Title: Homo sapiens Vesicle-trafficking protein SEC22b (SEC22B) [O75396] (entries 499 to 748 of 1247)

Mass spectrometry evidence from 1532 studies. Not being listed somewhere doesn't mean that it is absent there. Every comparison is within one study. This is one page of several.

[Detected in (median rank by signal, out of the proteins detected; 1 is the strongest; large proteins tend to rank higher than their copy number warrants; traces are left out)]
* KYSE-270 cells — rank 1300 of 8300 (1 study)
* iPSC-derived cortical neurons — rank 1100 of 5500 (2 studies, 920 to 1200)
* glomeruli — rank 570 of 1600 (3 studies, 370 to 970)
* urothelial tumor cells — rank 880 of 3700 (1 study)
* kidney — rank 800 of 3100 (8 studies, middle half 660 to 930)
* SW620 cells — rank 1000 of 5000 (6 studies, 820 to 1500)
* organotypic epidermis — rank 1200 of 6700 (1 study)
* MOLM-13 cells — rank 1000 of 4800 (4 studies, 650 to 1300)
* HFE145 cells — rank 710 of 2400 (1 study)
* HPAF-II cells — rank 900 of 3800 (2 studies, 900 to 910)
* EOL-1 cells — rank 1100 of 5900 (1 study)
* HEK293T cells — rank 1100 of 5200 (47 studies, middle half 840 to 1400)
* NCI-H1650 cells — rank 850 of 3300 (1 study)
* OV81.2 cells — rank 1200 of 7200 (1 study)
* CHLA-266 cells — rank 770 of 2700 (1 study)
* naive pluripotent stem cells — rank 960 of 4300 (1 study)
* SUM159PT cells — rank 1100 of 5600 (6 studies, 280 to 2300)
* hepatocyte spheroids — rank 830 of 3200 (3 studies, 790 to 1500)
* MKN45 cells — rank 730 of 2400 (1 study)
* CD8+ T cells — rank 760 of 2600 (3 studies, 660 to 770)
* skull — rank 960 of 4200 (2 studies, 660 to 1200)
* LUHMES cells — rank 1000 of 4700 (2 studies, 640 to 1400)
* substantia nigra — rank 1000 of 4800 (3 studies, 860 to 1300)
* high-grade glioma — rank 870 of 3500 (2 studies, 700 to 1000)
* oocytes — rank 650 of 1900 (1 study)
* aortic valve — rank 920 of 3800 (1 study)
* SQ20B cells — rank 860 of 3200 (1 study)
* giant cell tumor of bone cells — rank 1300 of 7000 (1 study)
* OE33 cells — rank 1000 of 4600 (2 studies, 990 to 1100)
* CD8+ T cell clones — rank 820 of 2800 (1 study)
* HLE-B3 cells — rank 1000 of 4600 (1 study)
* iPSC-derived neural cells — rank 1400 of 8300 (1 study)
* WM-266-4 cells — rank 760 of 2500 (1 study)
* epiretinal membrane — rank 520 of 1200 (1 study)
* UPMM3 cells — rank 880 of 3200 (1 study)
* HEK293A cells — rank 1000 of 4400 (1 study)
* prostate — rank 780 of 2500 (3 studies, 440 to 1400)
* left atrial appendage — rank 720 of 2200 (1 study)
* colon submucosa/wall — rank 850 of 3000 (1 study)
* right atrium — rank 1100 of 5200 (2 studies, 1000 to 1200)
* NIH:OVCAR-3 cells — rank 1100 of 4900 (1 study)
* NUGC cells — rank 740 of 2200 (1 study)
* OMM2.3 cells — rank 900 of 3300 (1 study)
* ME-1 cells — rank 1200 of 5800 (1 study)
* Huh-7 Lunet cells — rank 810 of 2700 (1 study)
* sensorimotor cortex — rank 890 of 3200 (1 study)
* MM6 cells — rank 1200 of 5900 (1 study)
* Burkitt lymphoma tumor — rank 1100 of 4900 (1 study)
* SKM-1 cells — rank 1200 of 6000 (1 study)
* middle temporal gyrus — rank 900 of 3200 (1 study)
* NT2-D1 cells — rank 1100 of 4800 (1 study)
* KG-1a cells — rank 1200 of 6000 (1 study)
* HK-2 cells (Homo sapiens with Severe acute respiratory syndrome coronavirus 2) — rank 1000 of 4300 (1 study)
* MCF10A cells — rank 1200 of 5600 (9 studies, middle half 1100 to 1400)
* LOUCY cells — rank 950 of 3600 (1 study)
* hESC-derived organoids — rank 1300 of 7200 (1 study)
* U937 cells — rank 1200 of 5400 (6 studies, 750 to 1500)
* Caco-2 cells (Homo sapiens with Severe acute respiratory syndrome coronavirus 2) — rank 1100 of 5100 (4 studies, 920 to 1700)
* Ewing sarcoma xenograft tumors (Homo sapiens with Mus musculus) — rank 1200 of 5600 (1 study)
* differentiated SH-SY5Y cells — rank 580 of 1300 (1 study)
* vertebra — rank 1200 of 5700 (1 study)
* KG-1 cells — rank 1200 of 6000 (1 study)
* glomerulus — rank 690 of 1800 (4 studies, 410 to 860)
* bronchial epithelial cells (Homo sapiens with Severe acute respiratory syndrome-related coronavirus) — rank 1200 of 5400 (1 study)
* SeAx cells — rank 950 of 3500 (1 study)
* SKOV3-IP1 cells — rank 1300 of 6300 (1 study)
* gastric tumor tissue immune cells — rank 650 of 1600 (1 study)
* left ventricle — rank 1200 of 5000 (5 studies, 880 to 1500)
* A549 cells (Homo sapiens with Influenza A virus) — rank 1400 of 7100 (4 studies, 680 to 1800)
* fibroblasts (Homo sapiens with human cytomegalovirus) — rank 1300 of 6600 (1 study)
* MFM223 and MDA-MB-231 cells — rank 1400 of 6900 (1 study)
* temporal artery — rank 1100 of 4200 (1 study)
* pancreatic tumor stroma — rank 720 of 1900 (1 study)
* BT-474 cells — rank 1200 of 5800 (4 studies, 640 to 2800)
* LNCaP-abl cells — rank 710 of 1900 (1 study)
* RMG-1 cells — rank 820 of 2500 (1 study)
* muscle-tendon tissue — rank 900 of 3000 (1 study)
* TIG-3 cells — rank 1300 of 6700 (1 study)
* SNU-C5 cells (Homo sapiens with Escherichia coli) — rank 1600 of 9100 (1 study)
* BPH1 cells — rank 650 of 1600 (1 study)
* low-grade serous ovarian carcinoma cell lines — rank 1200 of 5500 (1 study)
* NCI-H929 cells — rank 1500 of 8500 (1 study)
* iPSC-derived midbrain progenitor cells — rank 1400 of 6700 (1 study)
* NCI-H1568 cells — rank 1400 of 7200 (1 study)
* esophagus — rank 870 of 2800 (6 studies, 600 to 1100)
* cortical neurons — rank 770 of 2200 (1 study)
* KMS-34 cells — rank 1100 of 4700 (1 study)
* olfactory mucosa — rank 960 of 3300 (1 study)
* cortical organoids — rank 1200 of 4900 (4 studies, 650 to 1700)
* meningioma — rank 780 of 2100 (1 study)
* myospheres — rank 830 of 2500 (1 study)
* induced neurons — rank 1300 of 5900 (5 studies, 470 to 1800)
* red blood cells — rank 440 of 690 (2 studies, 320 to 560)
* K562 cells — rank 1300 of 6000 (22 studies, middle half 1100 to 2100)
* iris — rank 880 of 2800 (1 study)
* ACH-3P cells — rank 860 of 2600 (1 study)
* lymph node perfusate — rank 650 of 1500 (1 study)
* kidney organoids — rank 1000 of 3800 (2 studies, 680 to 1400)
* breast — rank 800 of 2300 (6 studies, 640 to 920)
* intervertebral disc (Homo sapiens with Mycobacterium tuberculosis) — rank 630 of 1400 (1 study)
* iPSC-derived neuronal cells — rank 1500 of 7600 (1 study)
* H460 cells — rank 1200 of 4800 (2 studies, 800 to 1500)
* visceral adipose tissue — rank 800 of 2300 (3 studies, 530 to 920)
* pluripotent stem cell-derived neurons — rank 1100 of 4100 (1 study)
* AML cells — rank 1300 of 5800 (4 studies, 550 to 2100)
* cardiac organoids — rank 1200 of 5200 (2 studies, 1000 to 1500)
* urothelial tumoroids — rank 1000 of 3800 (1 study)
* dermis — rank 860 of 2500 (2 studies, 310 to 1400)
* breast lobules — rank 510 of 900 (1 study)
* HaCaT cells — rank 1300 of 6200 (4 studies, 560 to 2000)
* bone marrow reticulocytes — rank 710 of 1700 (1 study)
* MM.1S cells — rank 1300 of 5600 (8 studies, middle half 1000 to 1700)
* skin-derived mast cells — rank 1100 of 4100 (1 study)
* cerebral cortex — rank 1300 of 5500 (5 studies, 1100 to 3600)
* endometrium — rank 1100 of 4000 (1 study)
* GP2d cells — rank 1400 of 6200 (1 study)
* PLB-985 cells — rank 1300 of 5900 (1 study)
* C1R cells — rank 820 of 2200 (1 study)
* embryo — rank 600 of 1200 (1 study)
* pancreatic cancer cells — rank 1400 of 6300 (3 studies, 530 to 1600)
* HPB-ALL cells — rank 990 of 3200 (1 study)
* DKFZ-BT40 cells — rank 1300 of 5600 (1 study)
* midbrain organoids — rank 1200 of 4400 (2 studies, 720 to 1600)
* Ishikawa cells — rank 1300 of 5400 (2 studies, 830 to 1700)
* chronic lymphocytic leukemia cells — rank 1100 of 3800 (3 studies, 750 to 1200)
* H292 cells — rank 720 of 1700 (1 study)
* MDA-MB-436 cells — rank 710 of 1600 (1 study)
* gastric tumor stroma — rank 700 of 1500 (1 study)
* CFPAC-1 cells — rank 830 of 2200 (2 studies, 730 to 920)
* MCF7-TR cells — rank 990 of 3100 (1 study)
* HEK293T cells (Homo sapiens with Human immunodeficiency virus 1) — rank 500 of 800 (1 study)
* metastatic pancreatic ductal adenocarcinoma tumor — rank 1500 of 7000 (1 study)
* KM12 cells — rank 1300 of 5500 (2 studies, 1200 to 1400)
* N/TERT keratinocytes — rank 1200 of 4700 (1 study)
* PL45 cells — rank 890 of 2500 (1 study)
* SF188 cells — rank 940 of 2800 (1 study)
* OCI-AML5 cells — rank 1400 of 5900 (1 study)
* iPSC-derived cardiac cells — rank 1500 of 6800 (1 study)
* T47D cells — rank 1100 of 3800 (7 studies, 440 to 2100)
* monocyte-derived dendritic cells — rank 820 of 2100 (1 study)
* HCA2 fibroblasts — rank 790 of 2000 (1 study)
* HEL cells — rank 1300 of 5500 (1 study)
* A549 cells — rank 1400 of 6200 (29 studies, middle half 1100 to 2000)
* cervical squamous cell carcinoma cells — rank 1400 of 6300 (1 study)
* stem cell-derived cerebral organoids — rank 1300 of 5600 (1 study)
* low-density neutrophils — rank 1000 of 3200 (1 study)
* MO3.13 cells — rank 890 of 2400 (2 studies, 540 to 1200)
* parietal cortex — rank 1100 of 3700 (1 study)
* bronchial epithelial cells (Homo sapiens with Severe acute respiratory syndrome coronavirus 2) — rank 1300 of 5400 (1 study)
* SNU-C5 cells — rank 1600 of 8000 (1 study)
* UPMD2 cells — rank 1000 of 3200 (1 study)
* interventricular septum — rank 1300 of 5400 (1 study)
* lymph node — rank 820 of 2000 (1 study)
* Caki-2 cells — rank 1000 of 3300 (1 study)
* esophageal epithelium — rank 920 of 2500 (1 study)
* triple-negative breast cancer cells — rank 880 of 2300 (1 study)
* TT cells — rank 1700 of 8100 (1 study)
* oral squamous cell carcinoma tissue — rank 760 of 1700 (1 study)
* Capan-2 cells — rank 1100 of 3600 (2 studies, 700 to 1500)
* MEL202 R625G-DEG cells — rank 1700 of 7900 (1 study)
* HAP1 cells — rank 1600 of 7000 (12 studies, middle half 1300 to 1800)
* Hs 578T cells — rank 1400 of 5600 (2 studies, 530 to 2300)
* MUTZ-3 cells — rank 1200 of 4200 (1 study)
* WaGa cells (Homo sapiens with Merkel cell polyomavirus) — rank 1200 of 4200 (1 study)
* LN-18 cells — rank 890 of 2300 (1 study)
* IGROV1 cells — rank 1300 of 5200 (1 study)
* SW48 cells — rank 1100 of 3400 (1 study)
* LN-229 cells — rank 1000 of 2900 (1 study)
* heart — rank 1100 of 3500 (4 studies, 750 to 1200)
* ChiPS4 cells — rank 1200 of 3900 (1 study)
* choroid plexus organoids — rank 1500 of 6300 (1 study)
* uterine fluid — rank 930 of 2400 (1 study)
* CHME3 cells — rank 1200 of 3800 (1 study)
* pelvis — rank 1400 of 5400 (1 study)
* MKL-1 cells (Homo sapiens with Merkel cell polyomavirus) — rank 1200 of 3900 (1 study)
* hippocampus — rank 1200 of 4100 (4 studies, 710 to 2700)
* PEER cells — rank 1100 of 3400 (1 study)
* RPTEC/TERT1 cells — rank 1100 of 3300 (2 studies, 910 to 1300)
* occipital cortex — rank 1200 of 3800 (1 study)
* C-28/I2 cells — rank 1200 of 3800 (1 study)
* telencephalic organoids — rank 1500 of 5900 (1 study)
* SIG-M5 cells — rank 1500 of 5800 (1 study)
* ventricular zone — rank 980 of 2600 (1 study)
* A549-ACE2 cells (Homo sapiens with Severe acute respiratory syndrome coronavirus 2) — rank 1500 of 5700 (3 studies, 970 to 2400)
* U1 cells (Homo sapiens with Human immunodeficiency virus 1) — rank 1500 of 6400 (1 study)
* Caki-1 cells — rank 900 of 2200 (3 studies, 210 to 1000)
* brainstem organoids — rank 1100 of 3000 (1 study)
* HCT116 cells — rank 1400 of 5300 (33 studies, middle half 1100 to 1700)
* MOLT-16 cells — rank 1100 of 3400 (1 study)
* premotor cortex — rank 1200 of 3700 (1 study)
* trigeminal ganglion — rank 930 of 2300 (1 study)
* SK-BR-3 cells — rank 1500 of 5600 (3 studies, 980 to 1600)
* lymphoma cell lines — rank 1900 of 9100 (1 study)
* MKN cells — rank 920 of 2200 (1 study)
* spleen — rank 1100 of 3200 (1 study)
* skeletal muscle fibers — rank 960 of 2400 (2 studies, 690 to 1200)
* RC-K8 cells — rank 1700 of 7800 (1 study)
* semen — rank 830 of 1800 (1 study)
* ALL-SIL cells — rank 1100 of 3300 (1 study)
* RKO cells — rank 1400 of 5200 (9 studies, middle half 1100 to 1900)
* cerebellum — rank 1200 of 3700 (5 studies, 820 to 1400)
* white matter — rank 1100 of 3100 (4 studies, 830 to 1400)
* mural thrombus — rank 820 of 1700 (1 study)
* skin — rank 1200 of 3400 (11 studies, middle half 930 to 1300)
* iPSC-derived retinal pigment epithelium — rank 1700 of 7600 (1 study)
* myocardium — rank 1100 of 2800 (1 study)
* 786-O cells — rank 860 of 1900 (2 studies, 860 to 870)
* T2 cells — rank 1400 of 4700 (1 study)
* NB4 cells — rank 1400 of 4900 (2 studies, 1300 to 1500)
* A549-ACE2 cells — rank 1500 of 5700 (3 studies, 940 to 2300)
* H1975 cells — rank 1100 of 3000 (1 study)
* mammary gland — rank 620 of 950 (1 study)
* carotid artery — rank 930 of 2200 (1 study)
* epithelial cells — rank 1100 of 2900 (1 study)
* CCRF-CEM cells — rank 1200 of 3600 (1 study)
* AsPC-1 cells — rank 1300 of 4000 (3 studies, 870 to 1800)
* Huh7 xenograft tumor (Homo sapiens with Mus musculus) — rank 1300 of 4400 (1 study)
* SW1990 cells — rank 1700 of 7000 (1 study)
* TEX cells — rank 1700 of 6800 (1 study)
* temporal lobe — rank 1200 of 3800 (1 study)
* endothelial cells — rank 1300 of 4300 (1 study)
* OKF6/TERT1 cells — rank 1300 of 4100 (1 study)
* skeletal muscle organoids — rank 610 of 920 (1 study)
* induced pluripotent stem cells — rank 1700 of 7000 (20 studies, middle half 1400 to 1900)
* colon organoids — rank 1200 of 3300 (3 studies, 890 to 1400)
* imBMEP-A cells — rank 1200 of 3500 (1 study)
* intrahepatic cholangiocarcinoma cell lines — rank 1000 of 2700 (1 study)
* bone marrow leukemic blasts — rank 950 of 2200 (1 study)
* soleus muscle — rank 1400 of 4700 (2 studies, 960 to 1800)
* HSB-2 cells — rank 1200 of 3300 (1 study)
* HFFF2 cells — rank 1700 of 6700 (1 study)
* heart left ventricle — rank 1100 of 3100 (5 studies, 940 to 1900)
* pelvis bone marrow — rank 1500 of 5500 (1 study)
* menstrual blood-derived mesenchymal stem cells — rank 740 of 1300 (1 study)
* EBC-1 cells — rank 1500 of 5000 (2 studies, 1400 to 1500)
* fibroblasts (Homo sapiens with Murine respirovirus) — rank 1800 of 7300 (1 study)
* HBEC3-KT cells — rank 1400 of 4600 (1 study)
* ovarian clear cell carcinoma cells — rank 1600 of 6100 (1 study)
* HCC38 cells — rank 640 of 960 (1 study)
* H1688 cells — rank 970 of 2200 (1 study)
* ACHN cells — rank 1200 of 3400 (1 study)
* Flp-In 293 cells — rank 1800 of 7700 (1 study)
* HFE cells — rank 850 of 1700 (1 study)
* Ramos cells — rank 1400 of 4500 (5 studies, 800 to 1600)
* limbal epithelial stem cells — rank 1300 of 4100 (1 study)
* cultured cancer cells — rank 1900 of 8300 (1 study)
* OCI-AML3 cells — rank 1400 of 4300 (3 studies, 1100 to 1600)
* thyroid — rank 950 of 2000 (2 studies, 760 to 1100)
* P12-ICHIKAWA cells — rank 1200 of 3300 (1 study)
* A549 cells (Homo sapiens with Human adenovirus C serotype 5) — rank 1600 of 5600 (1 study)